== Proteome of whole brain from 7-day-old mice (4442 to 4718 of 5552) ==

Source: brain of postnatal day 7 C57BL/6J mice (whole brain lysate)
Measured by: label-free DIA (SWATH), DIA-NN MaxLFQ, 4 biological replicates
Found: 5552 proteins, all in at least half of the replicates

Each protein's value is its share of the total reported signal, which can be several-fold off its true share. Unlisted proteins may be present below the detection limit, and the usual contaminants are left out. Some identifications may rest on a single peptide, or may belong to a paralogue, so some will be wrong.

Rbm10 (RNA-binding protein 10) — 14 ppm, seen in 3 of 4
Stx18 (Syntaxin-18) — 14 ppm
Pak6 (Serine/threonine-protein kinase PAK 6) — 14 ppm
Stat1 (Signal transducer and activator of transcription 1) — 14 ppm
2310061I04Rik (RIKEN cDNA 2310061I04 gene) — 14 ppm
Glra2 (Glycine receptor subunit alpha-2) — 14 ppm
Dennd11 (DENN domain-containing protein 11) — 14 ppm
Usp32 (Ubiquitin carboxyl-terminal hydrolase 32) — 14 ppm
Prrc2a (Protein PRRC2A) — 14 ppm
Pacc1 (Proton-activated chloride channel) — 14 ppm
Fchsd2 (F-BAR and double SH3 domains protein 2) — 14 ppm
Sh3bgrl2 (SH3 domain-binding glutamic acid-rich-like protein 2) — 14 ppm
Elmo1 (Engulfment and cell motility protein 1) — 14 ppm
Vwa1 (von Willebrand factor A domain-containing protein 1) — 14 ppm
Asphd2 (Aspartate beta-hydroxylase domain-containing protein 2) — 14 ppm
Plcd1 (1-phosphatidylinositol 4,5-bisphosphate phosphodiesterase delta-1) — 14 ppm
Sardh (Sarcosine dehydrogenase, mitochondrial) — 14 ppm
Eps15 (Epidermal growth factor receptor substrate 15) — 14 ppm
Slain2 (SLAIN motif-containing protein 2) — 14 ppm
Sec14l2 (SEC14-like protein 2) — 14 ppm
Tmtc3 (Protein O-mannosyl-transferase TMTC3) — 14 ppm
Cmc2 (COX assembly mitochondrial protein 2 homolog) — 14 ppm
Cstf3 (Cleavage stimulation factor subunit 3) — 14 ppm
Cdh5 (Cadherin-5) — 14 ppm, seen in 3 of 4
Commd5 (COMM domain-containing protein 5) — 14 ppm
Glrx2 (Glutaredoxin-2, mitochondrial) — 14 ppm
Pcid2 (PCI domain-containing protein 2) — 14 ppm
Tbcel (Tubulin-specific chaperone cofactor E-like protein) — 14 ppm
P2rx7 (P2X purinoceptor 7) — 14 ppm
Mocs3 (Adenylyltransferase and sulfurtransferase MOCS3) — 14 ppm
Rabgef1 (Rab5 GDP/GTP exchange factor) — 14 ppm
Rbm15 (RNA-binding protein 15) — 14 ppm
Nkrf (NF-kappa-B-repressing factor) — 14 ppm
Wls (Protein wntless homolog) — 14 ppm
Flad1 (FAD synthase) — 14 ppm
Hacd2 (Very-long-chain (3R)-3-hydroxyacyl-CoA dehydratase 2) — 14 ppm
Nudt5 (ADP-sugar pyrophosphatase) — 14 ppm
Men1 (Menin) — 14 ppm, seen in 3 of 4
Scaper (S phase cyclin A-associated protein in the ER) — 14 ppm
Fitm2 (Acyl-coenzyme A diphosphatase FITM2) — 14 ppm
Chid1 (Chitinase domain-containing protein 1) — 14 ppm
Ccdc93 (Coiled-coil domain-containing protein 93) — 14 ppm
Ctbp2 (C-terminal-binding protein 2) — 14 ppm
Ksr1 (Kinase suppressor of Ras 1) — 14 ppm
Dab2 (Disabled homolog 2) — 14 ppm
Cttnbp2nl (CTTNBP2 N-terminal-like protein) — 13 ppm
Bnip3l (BCL2/adenovirus E1B 19 kDa protein-interacting protein 3-like) — 13 ppm
Dzip3 (E3 ubiquitin-protein ligase DZIP3) — 13 ppm
P0C913 (Overexpressed in colon carcinoma 1 protein homolog) — 13 ppm
Arhgap26 (Rho GTPase-activating protein 26) — 13 ppm
Slc25a44 (Solute carrier family 25 member 44) — 13 ppm
Dync2i2 (Cytoplasmic dynein 2 intermediate chain 2) — 13 ppm
Wsb2 (WD repeat and SOCS box-containing protein 2) — 13 ppm
Nxn (Nucleoredoxin) — 13 ppm
Slc5a3 (Sodium/myo-inositol cotransporter) — 13 ppm
Q9CYI0 (Protein Njmu-R1) — 13 ppm
Castor2 (Cytosolic arginine sensor for mTORC1 subunit 2) — 13 ppm
Ly75 (Lymphocyte antigen 75) — 13 ppm
Inf2 (Inverted formin-2) — 13 ppm, seen in 3 of 4
Vwf (von Willebrand factor) — 13 ppm
Arhgef1 (Rho guanine nucleotide exchange factor 1) — 13 ppm
Ugt8 (2-hydroxyacylsphingosine 1-beta-galactosyltransferase) — 13 ppm
Fah (Fumarylacetoacetase) — 13 ppm
Mterf2 (Transcription termination factor 2, mitochondrial) — 13 ppm
Man2a2 (Alpha-mannosidase 2x) — 13 ppm
Pld2 (Phospholipase D2) — 13 ppm
Tapbp (Tapasin) — 13 ppm, seen in 3 of 4
Slc25a19 (Mitochondrial thiamine pyrophosphate carrier) — 13 ppm
Atxn2 (Ataxin-2) — 13 ppm
Uqcc2 (Ubiquinol-cytochrome c reductase complex assembly factor 2) — 13 ppm, seen in 3 of 4
Mios (GATOR2 complex protein MIOS) — 13 ppm
Rrp1 (Ribosomal RNA processing protein 1 homolog A) — 13 ppm
Gpr89 (Golgi pH regulator) — 13 ppm, seen in 3 of 4
Cbx6 (Chromobox protein homolog 6) — 13 ppm, seen in 3 of 4
Prpf38b (Pre-mRNA-splicing factor 38B) — 13 ppm
Rad21 (Double-strand-break repair protein rad21 homolog) — 13 ppm
Lrig1 (Leucine-rich repeats and immunoglobulin-like domains protein 1) — 13 ppm
Sgsm1 (Small G protein signaling modulator 1) — 13 ppm
Pard6b/Pard6g/Pard6a (Partitioning defective 6 homolog beta) — 13 ppm
Telo2 (Telomere length regulation protein TEL2 homolog) — 13 ppm
Ilk (Scaffold protein ILK) — 13 ppm
Arhgef17 (Rho guanine nucleotide exchange factor 17) — 13 ppm
Emb (Embigin) — 13 ppm
Dapk1 (Death-associated protein kinase 1) — 13 ppm
Get4 (Golgi to ER traffic protein 4 homolog) — 13 ppm
Rpap3 (RNA polymerase II-associated protein 3) — 13 ppm
Cnot7 (CCR4-NOT transcription complex subunit 7) — 13 ppm
Pdzd2 (PDZ domain-containing 2) — 13 ppm
Hps3 (BLOC-2 complex member HPS3) — 13 ppm, seen in 3 of 4
Polr1c (DNA-directed RNA polymerases I and III subunit RPAC1) — 13 ppm
Slc25a36 (Solute carrier family 25 member 36) — 13 ppm
Ankrd13d (Ankyrin repeat domain-containing protein 13D) — 13 ppm
Slc9a7 (Sodium/hydrogen exchanger 7) — 13 ppm
Stard3nl (STARD3 N-terminal-like protein) — 13 ppm
Fbn1/Fbn2 (Fibrillin-1) — 13 ppm, seen in 3 of 4
Rabl2 (Rab-like protein 2A) — 13 ppm
Atad2b (ATPase family, AAA domain-containing 2B) — 13 ppm
Wipf3 (WAS/WASL-interacting protein family member 3) — 13 ppm
Vps13a (Intermembrane lipid transfer protein VPS13A) — 13 ppm
Kcnq2 (Potassium voltage-gated channel subfamily KQT member 2) — 13 ppm
Cdkl5 (Cyclin-dependent kinase-like 5) — 13 ppm
Higd1b (HIG1 domain family member 1B) — 13 ppm, seen in 3 of 4
Pltp (Phospholipid transfer protein) — 13 ppm
Tmem86a (Lysoplasmalogenase TMEM86A) — 13 ppm
Trmt10c (tRNA methyltransferase 10 homolog C) — 13 ppm, seen in 3 of 4
Hcn4/Hcn1 (Potassium/sodium hyperpolarization-activated cyclic nucleotide-gated channel 4) — 13 ppm
Aldh1a2 (Retinal dehydrogenase 2) — 13 ppm
Stk32c (Serine/threonine-protein kinase 32C) — 13 ppm
Akap8 (A-kinase anchor protein 8) — 13 ppm
Akt2 (RAC-beta serine/threonine-protein kinase) — 13 ppm
Uckl1 (Uridine-cytidine kinase-like 1) — 13 ppm
Tle3 (Transducin-like enhancer protein 3) — 13 ppm
Nubpl (Iron-sulfur cluster transfer protein NUBPL) — 13 ppm
Slc25a42 (Mitochondrial coenzyme A transporter SLC25A42) — 13 ppm
Trim32 (E3 ubiquitin-protein ligase TRIM32) — 13 ppm
Jak1 (Tyrosine-protein kinase JAK1) — 13 ppm
Taf15 (TAF15 RNA polymerase II, TATA box binding protein (TBP)-associated factor) — 13 ppm
Slco1c1 (Solute carrier organic anion transporter family member 1C1) — 13 ppm
Mtcl2 (Microtubule cross-linking factor 2) — 13 ppm
Cmtr1 (Cap-specific mRNA (nucleoside-2'-O-)-methyltransferase 1) — 13 ppm
Cdk14 (Cyclin-dependent kinase 14) — 13 ppm
Nlgn1 (Neuroligin-1) — 13 ppm
Dnajc17 (DnaJ homolog subfamily C member 17) — 13 ppm, seen in 3 of 4
C3 (Complement C3) — 13 ppm
Mob1b/Mob1a (MOB kinase activator 1B) — 13 ppm
Mical1 ([F-actin]-monooxygenase MICAL1) — 13 ppm
Setd3 (Actin-histidine N-methyltransferase) — 13 ppm
Vps41 (Vacuolar protein sorting-associated protein 41 homolog) — 13 ppm
Slc9a1 (Sodium/hydrogen exchanger 1) — 13 ppm
Agt (Angiotensinogen) — 13 ppm
Itpr2 (Inositol 1,4,5-trisphosphate-gated calcium channel ITPR2) — 13 ppm
Cpsf1 (Cleavage and polyadenylation specificity factor subunit 1) — 13 ppm
Vamp4 (Vesicle-associated membrane protein 4) — 13 ppm
Slc39a11 (Zinc transporter ZIP11) — 13 ppm
Crnkl1 (Crooked neck-like protein 1) — 13 ppm
Emilin1 (EMILIN-1) — 13 ppm
Mrps11 (Small ribosomal subunit protein uS11m) — 13 ppm
Ddx27 (Probable ATP-dependent RNA helicase DDX27) — 13 ppm
Cert1 (Ceramide transfer protein) — 13 ppm
Aktip (AKT-interacting protein) — 13 ppm
Dpp9 (Dipeptidyl peptidase 9) — 13 ppm
Plcxd2 (PI-PLC X domain-containing protein 2) — 13 ppm
Mov10 (Putative helicase MOV-10) — 13 ppm
Fbxo45 (F-box/SPRY domain-containing protein 1) — 13 ppm
Sema4a (Semaphorin-4A) — 13 ppm
Dab1 (Disabled homolog 1) — 13 ppm
Ylpm1 (YLP motif-containing protein 1) — 13 ppm
Pbrm1 (Protein polybromo-1) — 13 ppm
Slc38a10 (Solute carrier family 38 member 10) — 13 ppm
Nt5e (5'-nucleotidase) — 13 ppm
Efnb2 (Ephrin-B2) — 13 ppm
Tmed3 (Transmembrane emp24 domain-containing protein 3) — 13 ppm
Rfx3 (Transcription factor RFX3) — 13 ppm
Hgh1 (Protein HGH1 homolog) — 13 ppm
Exosc9 (Exosome complex component RRP45) — 12 ppm
Gfra1 (GDNF family receptor alpha-1) — 12 ppm
H2-Q9 (H-2 class I histocompatibility antigen, Q9 alpha chain) — 12 ppm, seen in 3 of 4
Ntng2 (Netrin-G2) — 12 ppm
Exosc6 (Exosome complex component MTR3) — 12 ppm
Fundc1 (FUN14 domain-containing protein 1) — 12 ppm
Smndc1 (Survival of motor neuron-related-splicing factor 30) — 12 ppm
Nlrx1 (NLR family member X1) — 12 ppm
Ptpmt1 (Phosphatidylglycerophosphatase and protein-tyrosine phosphatase 1) — 12 ppm
Ptprc (Receptor-type tyrosine-protein phosphatase C) — 12 ppm, seen in 3 of 4
Smim8 (Small integral membrane protein 8) — 12 ppm, seen in 3 of 4
Pex16 (Peroxisomal membrane protein PEX16) — 12 ppm
Ppip5k2 (Inositol hexakisphosphate and diphosphoinositol-pentakisphosphate kinase 2) — 12 ppm
Ppp6r2 (Serine/threonine-protein phosphatase 6 regulatory subunit 2) — 12 ppm
Garre1 (Granule-associated Rac and RHOG effector 1) — 12 ppm, seen in 3 of 4
Coa5 (Cytochrome c oxidase assembly factor 5) — 12 ppm
Atg5 (Autophagy protein 5) — 12 ppm
Prmt3 (Protein arginine N-methyltransferase 3) — 12 ppm, seen in 2 of 4
Nckipsd (NCK-interacting protein with SH3 domain) — 12 ppm
Washc4 (WASH complex subunit 4) — 12 ppm
Dgki/Dgkz (Diacylglycerol kinase iota) — 12 ppm
Myo1e/Myo1b (Unconventional myosin-Ie) — 12 ppm
Chm (Rab proteins geranylgeranyltransferase component A 1) — 12 ppm
Fdx1 (Adrenodoxin, mitochondrial) — 12 ppm
Macrod1 (ADP-ribose glycohydrolase MACROD1) — 12 ppm
Gltp (Glycolipid transfer protein) — 12 ppm
Ephb4 (Ephrin type-B receptor 4) — 12 ppm
Cyp7b1 (Cytochrome P450 7B1) — 12 ppm, seen in 3 of 4
Nfyb (Nuclear transcription factor Y subunit beta) — 12 ppm
Nup37 (Nucleoporin Nup37) — 12 ppm
Tmlhe (Trimethyllysine dioxygenase, mitochondrial) — 12 ppm
Bckdk (Branched-chain alpha-ketoacid dehydrogenase kinase) — 12 ppm
F13a1 (Coagulation factor XIII A chain) — 12 ppm
Slc38a1 (Sodium-coupled neutral amino acid symporter 1) — 12 ppm
Plcb3 (1-phosphatidylinositol 4,5-bisphosphate phosphodiesterase beta-3) — 12 ppm
Urb1 (Nucleolar pre-ribosomal-associated protein 1) — 12 ppm
Tecpr2 (Tectonin beta-propeller repeat-containing 2) — 12 ppm
Arhgap44 (Rho GTPase-activating protein 44) — 12 ppm
Trabd (TraB domain-containing protein) — 12 ppm, seen in 3 of 4
Ranbp10 (Ran-binding protein 10) — 12 ppm
Cavin3 (Caveolae-associated protein 3) — 12 ppm, seen in 2 of 4
Chd2 (Chromodomain-helicase-DNA-binding protein 2) — 12 ppm
Pank1/Pank3 (Pantothenate kinase 1) — 12 ppm
Gpkow (G-patch domain and KOW motifs-containing protein) — 12 ppm, seen in 3 of 4
Bysl (Bystin) — 12 ppm
Ifitm2/Ifitm3 (Interferon-induced transmembrane protein 2) — 12 ppm
Ubac2 (Ubiquitin-associated domain-containing protein 2) — 12 ppm
Adcyap1r1 (Pituitary adenylate cyclase-activating polypeptide type I receptor) — 12 ppm
Fam91a1 (Protein FAM91A1) — 12 ppm
Naa30 (N-alpha-acetyltransferase 30) — 12 ppm
Arhgap39 (Rho GTPase-activating protein 39) — 12 ppm
Pdia5 (Protein disulfide-isomerase A5) — 12 ppm, seen in 3 of 4
Pnck (Calcium/calmodulin-dependent protein kinase type 1B) — 12 ppm
Gpcpd1 (Glycerophosphocholine phosphodiesterase GPCPD1) — 12 ppm
Slc35a1 (CMP-sialic acid transporter) — 12 ppm
Lmbrd1 (Lysosomal cobalamin transport escort protein LMBD1) — 12 ppm
Tmem130 (Transmembrane protein 130) — 12 ppm
Rusf1 (RUS family member 1) — 12 ppm
Nt5m (5'(3')-deoxyribonucleotidase, mitochondrial) — 12 ppm
Btaf1 (B-TFIID TATA-box-binding protein-associated factor 1) — 12 ppm
Ptprt (Receptor-type tyrosine-protein phosphatase T) — 12 ppm
Sympk (Symplekin) — 12 ppm
Uprt (Uracil phosphoribosyltransferase homolog) — 12 ppm
Sstr2 (Somatostatin receptor type 2) — 12 ppm
Adcy8 (Adenylate cyclase type 8) — 12 ppm
Galnt1 (Polypeptide N-acetylgalactosaminyltransferase 1) — 12 ppm
Tle5 (TLE family member 5) — 12 ppm
Sf3b5 (Splicing factor 3B subunit 5) — 12 ppm
Bptf (Bromodomain PHD finger transcription factor) — 12 ppm, seen in 3 of 4
Gys1 (Glycogen [starch] synthase, muscle) — 12 ppm
Atrnl1 (Attractin-like protein 1) — 12 ppm
Pdlim7 (PDZ and LIM domain protein 7) — 12 ppm, seen in 3 of 4
Acvr1 (Activin receptor type-1) — 12 ppm
Piezo1 (Piezo-type mechanosensitive ion channel component 1) — 12 ppm, seen in 3 of 4
Wdr41 (WD repeat-containing protein 41) — 12 ppm
Srbd1 (S1 RNA-binding domain-containing protein 1) — 12 ppm
Slc38a2 (Sodium-coupled neutral amino acid symporter 2) — 12 ppm
Fryl (FRY-like transcription coactivator) — 12 ppm
Ddhd1 (Phospholipase DDHD1) — 11 ppm
Nvl (Nuclear valosin-containing protein-like) — 11 ppm
Abca9 (ATP-binding cassette sub-family A member 9) — 11 ppm
Gca (Grancalcin) — 11 ppm
Mrpl57 (Large ribosomal subunit protein mL63) — 11 ppm
Nxph2/Nxph1 (Neurexophilin-2) — 11 ppm
Helq (Helicase POLQ-like) — 11 ppm, seen in 3 of 4
Cdc73 (Parafibromin) — 11 ppm
Nol11 (Nucleolar protein 11) — 11 ppm
Guf1 (Translation factor Guf1, mitochondrial) — 11 ppm
Trmu (Mitochondrial tRNA-specific 2-thiouridylase 1) — 11 ppm
Sun2 (SUN domain-containing protein 2) — 11 ppm
Cenpa (Histone H3-like centromeric protein A) — 11 ppm
Ubash3b (Ubiquitin-associated and SH3 domain-containing protein B) — 11 ppm, seen in 3 of 4
Naa40 (N-alpha-acetyltransferase 40) — 11 ppm
Papola (Poly(A) polymerase alpha) — 11 ppm
Capn7 (Calpain-7) — 11 ppm
Rsf1 (Remodeling and spacing factor 1) — 11 ppm
Cux1 (Homeobox protein cut-like 1) — 11 ppm
Dgkq (Diacylglycerol kinase theta) — 11 ppm, seen in 3 of 4
Fbxl18 (F-box and leucine-rich repeat protein 18) — 11 ppm
Ehmt2 (Histone-lysine N-methyltransferase EHMT2) — 11 ppm, seen in 3 of 4
Pla2g4a (Cytosolic phospholipase A2) — 11 ppm, seen in 3 of 4
Abcb10 (ATP-binding cassette sub-family B member 10, mitochondrial) — 11 ppm
Pcmtd2 (Protein-L-isoaspartate O-methyltransferase domain-containing protein 2) — 11 ppm
Bcas1 (Breast carcinoma-amplified sequence 1 homolog) — 11 ppm
Dysf (Dysferlin) — 11 ppm
Rbm6 (RNA-binding motif protein 6) — 11 ppm, seen in 3 of 4
Syne2 (Nesprin-2) — 11 ppm
Washc1 (WASH complex subunit 1) — 11 ppm
Cmtm6 (CKLF-like MARVEL transmembrane domain-containing protein 6) — 11 ppm
Ccdc92 (Coiled-coil domain-containing protein 92) — 11 ppm
Cmtm4 (CKLF-like MARVEL transmembrane domain-containing protein 4) — 11 ppm
Abcd1 (ATP-binding cassette sub-family D member 1) — 11 ppm
C2cd5 (C2 domain-containing protein 5) — 11 ppm
Ccdc90b (Coiled-coil domain-containing protein 90B, mitochondrial) — 11 ppm
Noc2l (Nucleolar complex protein 2 homolog) — 11 ppm
Apc (Adenomatous polyposis coli protein) — 11 ppm
Cnpy4 (Protein canopy homolog 4) — 11 ppm
Fam124a (Family with sequence similarity 124, member A) — 11 ppm
Fmod (Fibromodulin) — 11 ppm, seen in 3 of 4
Lrsam1 (E3 ubiquitin-protein ligase LRSAM1) — 11 ppm
Fen1 (Flap endonuclease 1) — 11 ppm
Adam15 (Disintegrin and metalloproteinase domain-containing protein 15) — 11 ppm, seen in 3 of 4
Dolk (Dolichol kinase) — 11 ppm